## FYV6 (Protein FYV6), Saccharomyces cerevisiae

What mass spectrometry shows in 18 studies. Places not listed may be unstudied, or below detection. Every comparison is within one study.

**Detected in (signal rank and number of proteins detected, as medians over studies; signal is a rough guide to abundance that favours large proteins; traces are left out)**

• cultured cells | #2500 of 3900 (14 studies, middle half 2100 to 2600)

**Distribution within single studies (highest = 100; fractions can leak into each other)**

• fractions of cultured cells: 30 kDa filter retentate 100, 50 kDa filter retentate 48, 100 kDa filter retentate 25

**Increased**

• haploid Saccharomyces cerevisiae cells grown in SCD medium; prior heat shock vs no heat shock, 1 h glucose starvation: 1.8-fold (n=4)

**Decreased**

• Saccharomyces cerevisiae W303-derived yeast cells; atg13 deletion vs wild type, both under nitrogen starvation: 1.6-fold (n=3)
• Saccharomyces cerevisiae W303-derived yeast cells; atg13 pho81 double deletion vs wild type, both under nitrogen starvation: quantified only in WT N-starved (n=3)

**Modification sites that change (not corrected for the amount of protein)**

• S78 phosphorylation (P53913): Saccharomyces cerevisiae wild-type cells grown in synthetic dextrose complete medium; nitrogen starvation vs exponential growth, wild type: 4.7-fold lower (n=6)